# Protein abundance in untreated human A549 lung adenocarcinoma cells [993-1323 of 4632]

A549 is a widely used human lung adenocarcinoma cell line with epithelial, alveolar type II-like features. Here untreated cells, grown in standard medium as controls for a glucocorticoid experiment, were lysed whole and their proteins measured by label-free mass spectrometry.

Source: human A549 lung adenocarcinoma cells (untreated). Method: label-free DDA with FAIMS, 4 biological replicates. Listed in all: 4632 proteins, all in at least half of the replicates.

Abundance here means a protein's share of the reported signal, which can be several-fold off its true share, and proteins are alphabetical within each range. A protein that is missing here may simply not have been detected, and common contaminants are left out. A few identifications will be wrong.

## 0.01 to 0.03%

| Symbol | Name |
| --- | --- |
| ABCC3 | ATP-binding cassette sub-family C member 3 |
| ACAT2 | Acetyl-CoA acetyltransferase, cytosolic |
| ACIN1 | Apoptotic chromatin condensation inducer in the nucleus |
| ACO2 | Aconitate hydratase, mitochondrial |
| ACOT7 | Cytosolic acyl coenzyme A thioester hydrolase |
| ACP1 | Low molecular weight phosphotyrosine protein phosphatase |
| ACTL6A | Actin-like protein 6A |
| ADAM10 | Disintegrin and metalloproteinase domain-containing protein 10 |
| ADH5 | Alcohol dehydrogenase class-3 |
| ADK | Adenosine kinase |
| ADSL | Adenylosuccinate lyase |
| ANKFY1 | Rabankyrin-5 |
| AP2A2 | AP-2 complex subunit alpha-2 |
| ARF6 | ADP-ribosylation factor 6 |
| ARHGEF1 | Rho guanine nucleotide exchange factor 1 |
| ARL3 | ADP-ribosylation factor-like protein 3 |
| ARPC5 | Actin-related protein 2/3 complex subunit 5 |
| ATP6V1B2 | V-type proton ATPase subunit B, brain isoform |
| B2M | Beta-2-microglobulin |
| BAG3 | BAG family molecular chaperone regulator 3 |
| BANF1 | Barrier-to-autointegration factor |
| BRIX1 | Ribosome biogenesis protein BRX1 homolog |
| CA12 | Carbonic anhydrase 12 |
| CALD1 | Caldesmon |
| CAVIN2 | Caveolae-associated protein 2 |
| CD109 | CD109 antigen |
| CDC37 | Hsp90 co-chaperone Cdc37 |
| CDK2 | Cyclin-dependent kinase 2 |
| CEBPZ | CCAAT/enhancer-binding protein zeta |
| CIAPIN1 | Anamorsin |
| CLIC4 | Chloride intracellular channel protein 4 |
| CLPTM1 | Putative lipid scramblase CLPTM1 |
| CMPK1 | UMP-CMP kinase |
| CNBP | CCHC-type zinc finger nucleic acid binding protein |
| CNN2 | Calponin-2 |
| CNN3 | Calponin-3 |
| COASY | Bifunctional coenzyme A synthase |
| COPS2 | COP9 signalosome complex subunit 2 |
| CORO1B | Coronin-1B |
| CPS1 | Carbamoyl-phosphate synthase [ammonia], mitochondrial |
| CRK | Adapter molecule crk |
| CRKL | Crk-like protein |
| CYB5A | Cytochrome b5 |
| CYB5R1 | NADH-cytochrome b5 reductase 1 |
| CYC1 | Cytochrome c1, heme protein, mitochondrial |
| CYRIB | CYFIP-related Rac1 interactor B |
| DARS2 | Aspartate--tRNA ligase, mitochondrial |
| DCTN2 | Dynactin subunit 2 |
| DCTPP1 | dCTP pyrophosphatase 1 |
| DDT | D-dopachrome decarboxylase |
| DES | Desmin |
| DKC1 | H/ACA ribonucleoprotein complex subunit DKC1 |
| DNAJB1 | DnaJ homolog subfamily B member 1 |
| DNAJC9 | DnaJ homolog subfamily C member 9 |
| DNPEP | Aspartyl aminopeptidase |
| DSG2 | Desmoglein-2 |
| ECPAS | Proteasome adapter and scaffold protein ECM29 |
| EDC4 | Enhancer of mRNA-decapping protein 4 |
| EEF1E1 | Eukaryotic translation elongation factor 1 epsilon-1 |
| EIF2AK2 | Interferon-induced, double-stranded RNA-activated protein kinase |
| EIF3G | Eukaryotic translation initiation factor 3 subunit G |
| EIF3J | Eukaryotic translation initiation factor 3 subunit J |
| ELAC2 | Zinc phosphodiesterase ELAC protein 2 |
| ELOC | Elongin-C |
| EMC1 | ER membrane protein complex subunit 1 |
| ENAH | Protein enabled homolog |
| ENO3 | Beta-enolase |
| EPB41L2 | Band 4.1-like protein 2 |
| FAF2 | FAS-associated factor 2 |
| FLOT1 | Flotillin-1 |
| FLYWCH2 | FLYWCH family member 2 |
| FTH1 | Ferritin heavy chain |
| FUS | RNA-binding protein FUS |
| FXR1 | RNA-binding protein FXR1 |
| GBE1 | 1,4-alpha-glucan-branching enzyme |
| GDI1 | Rab GDP dissociation inhibitor alpha |
| GEMIN4 | Gem-associated protein 4 |
| GET3 | ATPase GET3 |
| GFM1 | Elongation factor G, mitochondrial |
| GLG1 | Golgi apparatus protein 1 |
| GLUD1 | Glutamate dehydrogenase 1, mitochondrial |
| GNAS | Guanine nucleotide-binding protein G(s) subunit alpha isoforms XLas |
| GNE | Bifunctional UDP-N-acetylglucosamine 2-epimerase/N-acetylmannosamine kinase |
| GNPDA1 | Glucosamine-6-phosphate deaminase 1 |
| GOLGB1 | Golgin subfamily B member 1 |
| GRSF1 | G-rich sequence factor 1 |
| GRWD1 | Glutamate-rich WD repeat-containing protein 1 |
| GTF2B | Transcription initiation factor IIB |
| GTF2E2 | Transcription initiation factor IIE subunit beta |
| H1-2 | Histone H1.2 |
| H1-4 | Histone H1.4 |
| H3-3A | Histone H3.3 |
| HEXIM1 | Protein HEXIM1 |
| HSD17B12 | Very-long-chain 3-oxoacyl-CoA reductase |
| HSP90AB4P | Putative heat shock protein HSP 90-beta 4 |
| IDH3B | Isocitrate dehydrogenase [NAD] subunit beta, mitochondrial |
| IGF2R | Cation-independent mannose-6-phosphate receptor |
| IL18 | Interleukin-18 |
| IPO9 | Importin-9 |
| ITGB4 | Integrin beta-4 |
| ITPA | Inosine triphosphate pyrophosphatase |
| JPT2 | Jupiter microtubule associated homolog 2 |
| LACTB | Serine beta-lactamase-like protein LACTB, mitochondrial |
| LBR | Delta(14)-sterol reductase LBR |
| LETM1 | Mitochondrial proton/calcium exchanger protein |
| LMAN1 | Protein ERGIC-53 |
| LMO7 | LIM domain only protein 7 |
| LRRFIP1 | Leucine-rich repeat flightless-interacting protein 1 |
| MANF | Mesencephalic astrocyte-derived neurotrophic factor |
| MAPK1 | Mitogen-activated protein kinase 1 |
| MARCKS | Myristoylated alanine-rich C-kinase substrate |
| MAT2B | Methionine adenosyltransferase 2 subunit beta |
| MAVS | Mitochondrial antiviral-signaling protein |
| MIPEP | Mitochondrial intermediate peptidase |
| MRPL12 | Large ribosomal subunit protein bL12m |
| MRTO4 | mRNA turnover protein 4 homolog |
| MTHFD2 | Bifunctional methylenetetrahydrofolate dehydrogenase/cyclohydrolase, mitochondrial |
| MYDGF | Myeloid-derived growth factor |
| NANS | N-acetylneuraminate-9-phosphate synthase |
| NAP1L4 | Nucleosome assembly protein 1-like 4 |
| NAT10 | RNA cytidine acetyltransferase |
| NDUFA9 | NADH dehydrogenase [ubiquinone] 1 alpha subcomplex subunit 9, mitochondrial |
| NDUFS2 | NADH dehydrogenase [ubiquinone] iron-sulfur protein 2, mitochondrial |
| NDUFS3 | NADH dehydrogenase [ubiquinone] iron-sulfur protein 3, mitochondrial |
| NHERF1 | Na(+)/H(+) exchange regulatory cofactor NHE-RF1 |
| NIP7 | 60S ribosome subunit biogenesis protein NIP7 homolog |
| NIT2 | Omega-amidase NIT2 |
| NMT1 | Glycylpeptide N-tetradecanoyltransferase 1 |
| NNT | NAD(P) transhydrogenase, mitochondrial |
| NOLC1 | Nucleolar and coiled-body phosphoprotein 1 |
| NPLOC4 | Nuclear protein localization protein 4 homolog |
| NRDC | Nardilysin |
| NUFIP2 | FMR1-interacting protein NUFIP2 |
| NUP155 | Nuclear pore complex protein Nup155 |
| NUP160 | Nuclear pore complex protein Nup160 |
| NUP214 | Nuclear pore complex protein Nup214 |
| NUP88 | Nuclear pore complex protein Nup88 |
| OCIAD1 | OCIA domain-containing protein 1 |
| OGT | UDP-N-acetylglucosamine--peptide N-acetylglucosaminyltransferase 110 kDa subunit |
| PAFAH1B2 | Platelet-activating factor acetylhydrolase IB subunit alpha2 |
| PAIP1 | Polyadenylate-binding protein-interacting protein 1 |
| PC | Pyruvate carboxylase, mitochondrial |
| PCBD1 | Pterin-4-alpha-carbinolamine dehydratase |
| PCMT1 | Protein-L-isoaspartate(D-aspartate) O-methyltransferase |
| PDAP1 | 28 kDa heat- and acid-stable phosphoprotein |
| PDHA1 | Pyruvate dehydrogenase E1 component subunit alpha, somatic form, mitochondrial |
| PDXDC1 | Pyridoxal-dependent decarboxylase domain-containing protein 1 |
| PFDN2 | Prefoldin subunit 2 |
| PGAM5 | Serine/threonine-protein phosphatase PGAM5, mitochondrial |
| PGM2 | Phosphopentomutase |
| PGRMC1 | Membrane-associated progesterone receptor component 1 |
| PGRMC2 | Membrane-associated progesterone receptor component 2 |
| PLIN3 | Perilipin-3 |
| PLS1 | Plastin-1 |
| PNPT1 | Polyribonucleotide nucleotidyltransferase 1, mitochondrial |
| PPA2 | Inorganic pyrophosphatase 2, mitochondrial |
| PPP1CA | Serine/threonine-protein phosphatase PP1-alpha catalytic subunit |
| PRPS1 | Ribose-phosphate pyrophosphokinase 1 |
| PRRC2C | Protein PRRC2C |
| PSIP1 | PC4 and SFRS1-interacting protein |
| PSMB3 | Proteasome subunit beta type-3 |
| PSMD14 | 26S proteasome non-ATPase regulatory subunit 14 |
| PTRH2 | Peptidyl-tRNA hydrolase 2, mitochondrial |
| PUM3 | Pumilio homolog 3 |
| PYCARD | Apoptosis-associated speck-like protein containing a CARD |
| RAB5C | Ras-related protein Rab-5C |
| RABL3 | Rab-like protein 3 |
| RAD50 | DNA repair protein RAD50 |
| RBM39 | RNA-binding protein 39 |
| RNMT | mRNA cap guanine-N(7) methyltransferase |
| ROCK2 | Rho-associated protein kinase 2 |
| RPL32 | Large ribosomal subunit protein eL32 |
| RPL36AL | Ribosomal protein eL42-like |
| RPL37A | Large ribosomal subunit protein eL43 |
| RPL7L1 | Ribosomal protein uL30-like |
| RPS27 | Small ribosomal subunit protein eS27 |
| SAMM50 | Sorting and assembly machinery component 50 homolog |
| SBDS | Ribosome maturation protein SBDS |
| SCAMP3 | Secretory carrier-associated membrane protein 3 |
| SDCBP | Syntenin-1 |
| SDHA | Succinate dehydrogenase [ubiquinone] flavoprotein subunit, mitochondrial |
| SDHB | Succinate dehydrogenase [ubiquinone] iron-sulfur subunit, mitochondrial |
| SEC13 | Protein SEC13 homolog |
| SEC16A | Protein transport protein Sec16A |
| SEC24C | Protein transport protein Sec24C |
| SF1 | Splicing factor 1 |
| SFXN1 | Sideroflexin-1 |
| SGTA | Small glutamine-rich tetratricopeptide repeat-containing protein alpha |
| SH3BGRL | Adapter SH3BGRL |
| SH3BGRL3 | SH3 domain-binding glutamic acid-rich-like protein 3 |
| SLC25A10 | Mitochondrial dicarboxylate carrier |
| SLC25A11 | Mitochondrial 2-oxoglutarate/malate carrier protein |
| SLC4A2 | Anion exchange protein 2 |
| SLK | STE20-like serine/threonine-protein kinase |
| SMARCA5 | SWI/SNF-related matrix-associated actin-dependent regulator of chromatin subfamily A member 5 |
| SMU1 | WD40 repeat-containing protein SMU1 |
| SNX1 | Sorting nexin-1 |
| SRC | Proto-oncogene tyrosine-protein kinase Src |
| SRI | Sorcin |
| SRP9 | Signal recognition particle 9 kDa protein |
| SRSF9 | Serine/arginine-rich splicing factor 9 |
| SRXN1 | Sulfiredoxin-1 |
| SSR1 | Translocon-associated protein subunit alpha |
| SSR4 | Translocon-associated protein subunit delta |
| ST13 | Hsc70-interacting protein |
| STX4 | Syntaxin-4 |
| SUGT1 | Protein SGT1 homolog |
| SUMO1 | Small ubiquitin-related modifier 1 |
| SURF4 | Surfeit locus protein 4 |
| SWAP70 | Switch-associated protein 70 |
| SYNGR2 | Synaptogyrin-2 |
| TARDBP | TAR DNA-binding protein 43 |
| TBCD | Tubulin-specific chaperone D |
| THOP1 | Thimet oligopeptidase |
| TM9SF3 | Transmembrane 9 superfamily member 3 |
| TMED7 | Transmembrane emp24 domain-containing protein 7 |
| TMTC3 | Protein O-mannosyl-transferase TMTC3 |
| TNFAIP2 | Tumor necrosis factor alpha-induced protein 2 |
| TOMM70 | Mitochondrial import receptor subunit TOM70 |
| TOR1AIP1 | Torsin-1A-interacting protein 1 |
| TRIP12 | E3 ubiquitin-protein ligase TRIP12 |
| TRMT112 | Multifunctional methyltransferase subunit TRM112-like protein |
| TSN | Translin |
| TUBG1 | Tubulin gamma-1 chain |
| TWF2 | Twinfilin-2 |
| UBA6 | Ubiquitin-like modifier-activating enzyme 6 |
| UBE2I | SUMO-conjugating enzyme UBC9 |
| UBE2K | Ubiquitin-conjugating enzyme E2 K |
| UBLCP1 | Ubiquitin-like domain-containing CTD phosphatase 1 |
| UBXN1 | UBX domain-containing protein 1 |
| UNC45A | Protein unc-45 homolog A |
| USO1 | General vesicular transport factor p115 |
| UTP14A | U3 small nucleolar RNA-associated protein 14 homolog A |
| UTP20 | Small subunit processome component 20 homolog |
| VASP | Vasodilator-stimulated phosphoprotein |
| VBP1 | Prefoldin subunit 3 |
| VPS26A | Vacuolar protein sorting-associated protein 26A |
| WASHC4 | WASH complex subunit 4 |
| XPNPEP1 | Xaa-Pro aminopeptidase 1 |

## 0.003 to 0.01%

| Gene | Name |
| --- | --- |
| ANP32E | Acidic leucine-rich nuclear phosphoprotein 32 family member E |
| AP2M1 | AP-2 complex subunit mu |
| ARPC3 | Actin-related protein 2/3 complex subunit 3 |
| ARPC5L | Actin-related protein 2/3 complex subunit 5-like protein |
| ATP5F1D | ATP synthase F(1) complex subunit delta, mitochondrial |
| BCCIP | BRCA2 and CDKN1A-interacting protein |
| BCLAF1 | Bcl-2-associated transcription factor 1 |
| CAPG | Macrophage-capping protein |
| CCAR1 | Cell division cycle and apoptosis regulator protein 1 |
| CD2AP | CD2-associated protein |
| CDV3 | Protein CDV3 homolog |
| CHID1 | Chitinase domain-containing protein 1 |
| CHMP4B | Charged multivesicular body protein 4b |
| CISD2 | CDGSH iron-sulfur domain-containing protein 2 |
| COPS4 | COP9 signalosome complex subunit 4 |
| DAP3 | Small ribosomal subunit protein mS29 |
| DBN1 | Drebrin |
| DCBLD2 | Discoidin, CUB and LCCL domain-containing protein 2 |
| DDX54 | ATP-dependent RNA helicase DDX54 |
| DHRS7 | Dehydrogenase/reductase SDR family member 7 |
| DNAJC7 | DnaJ homolog subfamily C member 7 |
| DPM1 | Dolichol-phosphate mannosyltransferase subunit 1 |
| DPYSL3 | Dihydropyrimidinase-related protein 3 |
| DRAP1 | Dr1-associated corepressor |
| DUT | Deoxyuridine 5'-triphosphate nucleotidohydrolase, mitochondrial |
| DYNC1LI1 | Cytoplasmic dynein 1 light intermediate chain 1 |
| EBNA1BP2 | Probable rRNA-processing protein EBP2 |
| EEA1 | Early endosome antigen 1 |
| EFHD2 | EF-hand domain-containing protein D2 |
| EFL1 | Elongation factor-like GTPase 1 |
| EPB41L1 | Band 4.1-like protein 1 |
| EXOSC10 | Exosome complex component 10 |
| FKBP9 | Peptidyl-prolyl cis-trans isomerase FKBP9 |
| FLOT2 | Flotillin-2 |
| GEMIN5 | Gem-associated protein 5 |
| GNB1 | Guanine nucleotide-binding protein G(I)/G(S)/G(T) subunit beta-1 |
| GNB2 | Guanine nucleotide-binding protein G(I)/G(S)/G(T) subunit beta-2 |
| HKDC1 | Hexokinase HKDC1 |
| IDI1 | Isopentenyl-diphosphate Delta-isomerase 1 |
| KIF15 | Kinesin-like protein KIF15 |
| KLC2 | Kinesin light chain 2 |
| KPNA4 | Importin subunit alpha-3 |
| LAMB1 | Laminin subunit beta-1 |
| LPP | Lipoma-preferred partner |
| MCAM | Cell surface glycoprotein MUC18 |
| MCCC2 | Methylcrotonoyl-CoA carboxylase beta chain, mitochondrial |
| MESD | LRP chaperone MESD |
| MGST3 | Glutathione S-transferase 3, mitochondrial |
| MICAL1 | [F-actin]-monooxygenase MICAL1 |
| MTCL1 | Microtubule cross-linking factor 1 |
| MTDH | Protein LYRIC |
| NAA50 | N-alpha-acetyltransferase 50 |
| NDUFV1 | NADH dehydrogenase [ubiquinone] flavoprotein 1, mitochondrial |
| NRP1 | Neuropilin-1 |
| NSDHL | Sterol-4-alpha-carboxylate 3-dehydrogenase, decarboxylating |
| NUP107 | Nuclear pore complex protein Nup107 |
| NXF1 | Nuclear RNA export factor 1 |
| PDCD10 | Programmed cell death protein 10 |
| PDCD6 | Programmed cell death protein 6 |
| PELP1 | Proline-, glutamic acid- and leucine-rich protein 1 |
| PFDN6 | Prefoldin subunit 6 |
| PFN2 | Profilin-2 |
| PHF5A | PHD finger-like domain-containing protein 5A |
| PHPT1 | 14 kDa phosphohistidine phosphatase |
| PICALM | Phosphatidylinositol-binding clathrin assembly protein |
| PLXNA1 | Plexin-A1 |
| PPID | Peptidyl-prolyl cis-trans isomerase D |
| PPP2R2A | Serine/threonine-protein phosphatase 2A 55 kDa regulatory subunit B alpha isoform |
| PTPA | Serine/threonine-protein phosphatase 2A activator |
| RAB21 | Ras-related protein Rab-21 |
| RBM12 | RNA-binding protein 12 |
| RBM25 | RNA-binding protein 25 |
| RBM8A | RNA-binding protein 8A |
| SART3 | Spliceosome associated factor 3, U4/U6 recycling protein |
| SCRIB | Protein scribble homolog |
| SCRN1 | Secernin-1 |
| SEC23A | Protein transport protein Sec23A |
| SEC23IP | SEC23-interacting protein |
| SORD | Sorbitol dehydrogenase |
| SRP54 | Signal recognition particle subunit SRP54 |
| STT3B | Dolichyl-diphosphooligosaccharide--protein glycosyltransferase subunit STT3B |
| SUPT6H | Transcription elongation factor SPT6 |
| TCERG1 | Transcription elongation regulator 1 |
| TMED9 | Transmembrane emp24 domain-containing protein 9 |
| TMEM214 | Transmembrane protein 214 |
| TMF1 | TATA element modulatory factor |
| TRIM47 | E3 ubiquitin-protein ligase TRIM47 |
| TXLNA | Alpha-taxilin |
| UBTF | Nucleolar transcription factor 1 |
| UHRF1 | E3 ubiquitin-protein ligase UHRF1 |
| WASHC5 | WASH complex subunit 5 |
| ZFR | Zinc finger RNA-binding protein |